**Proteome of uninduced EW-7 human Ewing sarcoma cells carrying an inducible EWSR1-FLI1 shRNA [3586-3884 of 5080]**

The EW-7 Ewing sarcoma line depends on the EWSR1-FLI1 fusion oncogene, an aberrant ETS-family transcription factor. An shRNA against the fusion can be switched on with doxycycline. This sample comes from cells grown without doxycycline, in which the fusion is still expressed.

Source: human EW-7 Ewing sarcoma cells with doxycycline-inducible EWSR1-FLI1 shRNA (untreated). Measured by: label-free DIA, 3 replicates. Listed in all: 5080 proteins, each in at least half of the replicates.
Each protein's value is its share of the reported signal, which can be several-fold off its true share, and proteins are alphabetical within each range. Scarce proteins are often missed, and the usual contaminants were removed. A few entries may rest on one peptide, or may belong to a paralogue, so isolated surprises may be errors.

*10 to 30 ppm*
- ACAD11
- ACSF2
- ACSL4
- ACSS2
- ALDH6A1
- ALG1
- ALG3
- AMPD3
- ANKRD52
- APOBEC3C
- ARAF
- ARF3
- ARHGAP31
- ARL2BP
- ARPP19
- ASF1B
- ATP6V1F
- AVL9
- B4GAT1
- BABAM2
- BCL2L13
- BICD2
- BPGM
- BRCC3
- BRD1
- BRD3
- BTK
- C11orf54
- C11orf68
- C5orf22
- CADM2
- CAND2
- CASP10
- CCDC12
- CCDC80
- CCDC97
- CCNA2
- CD101
- CDC42EP1
- CEP44
- CEPT1
- CHRAC1
- CLEC3B
- CLMP
- COG1
- COG5
- COMMD8
- CPB2
- CPNE4
- CRAT
- CREB1
- CSNK1D
- CTDP1
- DAGLB
- DCUN1D5
- DHPS
- DMBT1
- DPM3
- DPY30
- EED
- EIF4E2
- ELF2
- EML3
- EMP3
- EPHB2
- EPN1
- ERCC2
- ERGIC2
- ERMP1
- EXOC8
- EYA3
- FAH
- FAM114A2
- FJX1
- FOXRED1
- FSAF1
- FYCO1
- GALNS
- GCA
- GGPS1
- GPC4
- GRK5
- GTF2E2
- GTPBP10
- H1-3
- HEATR3
- HMBS
- HMGA1
- HSD17B8
- HSPA13
- HSPG2
- IAH1
- IFI35
- IFT172
- IMP3
- ITM2A
- JAGN1
- KCMF1
- KDM3A
- KDM4B
- KGD4
- KIF13B
- KIF21A
- KIF5C
- KMT2D
- L2HGDH
- LAGE3
- LAMC2
- LAMTOR2
- LAMTOR3
- LDAH
- LPCAT3
- LSM3
- LSM8
- LYRM7
- MACO1
- MAEA
- MAGED1
- MAP2K6
- MED24
- MFAP1
- MFAP2
- MGST2
- MOCS3
- MPG
- MPHOSPH8
- MRGBP
- MRM3
- MRPL30
- MRPL34
- MRPL55
- MRPS21
- MT-ND3
- MTA3
- MUS81
- NABP2
- NCALD
- NCOA6
- NDC1
- NDUFA2
- NDUFAF3
- NDUFS4
- NEDD8
- NEFL
- NEU2
- NFU1
- NIPSNAP3A
- NMI
- NOL9
- NUDT3
- NUMB
- NUMBL
- OFD1
- OSBPL10
- OVCA2
- OXA1L
- PALM
- PARD3B
- PDP1
- PEG3
- PEX5
- PEX6
- PFDN6
- PFKFB3
- PHLDB1
- PLA2G4A
- PLBD2
- POLB
- POLR1F
- POLR2L
- PPAN
- PPIE
- PPP1R18
- PRAF2
- PREPL
- PRKACG
- PRKCA
- PRMT3
- PTPRA
- PTPRS
- PUDP
- PYGL
- QTRT2
- RALB
- RASA1
- RBBP9
- REEP3
- REPS1
- RGS10
- RNF2
- ROMO1
- RPS4Y1
- RPS6KA3
- RUNX3
- RXRB
- SAMD11
- SCAF1
- SCAMP1
- SCARB1
- SCO1
- SCRN1
- SEC62
- SEPTIN3
- SERINC1
- SLC25A22
- SLC2A13
- SLC35B2
- SMPD4
- SMYD3
- SNX4
- SORBS3
- SPAST
- SPC25
- SPOUT1
- SRGAP1
- SRR
- STAG1
- STOM
- STRIP1
- STX6
- SUGP1
- TAF1A
- TBC1D4
- TCAF1
- TDRKH
- TEX9
- TGS1
- THUMPD3
- THY1
- TIMM21
- TIMMDC1
- TIMP1
- TMEM160
- TMEM41B
- TMEM68
- TMEM87A
- TMEM9
- TPM2
- TPRKB
- TRAFD1
- TRIM23
- TRIM24
- TRIM65
- TRIM71
- TRIR
- TUSC3
- TXNDC17
- UBE2Q1
- URM1
- USP16
- USP34
- VCPIP1
- VIPAS39
- VKORC1
- VPS11
- VPS51
- WBP2
- WDR75
- WDR91
- WIZ
- YBX2
- ZC3H13
- ZC3H7B
- ZCRB1
- ZFC3H1
- ZGPAT
- ZNF318

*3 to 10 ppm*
- ACSF3
- ACY1
- ALPL
- ANPEP
- ARHGAP25
- ASF1A
- BUD23
- CASK
- CYFIP2
- DMAC1
- EMC8
- FDFT1
- HELZ2
- HS2ST1
- MMAB
- MMP14
- MTFP1
- MYO1A
- NCKAP1L
- NDUFA6
- OSBPL11
- PIEZO1
- PLXNA2
- RPP40
- RPS19BP1
- SH3BP1
- SIRT5
- SPATA20
- SUDS3
- TCF12
- UTP25
- WNK1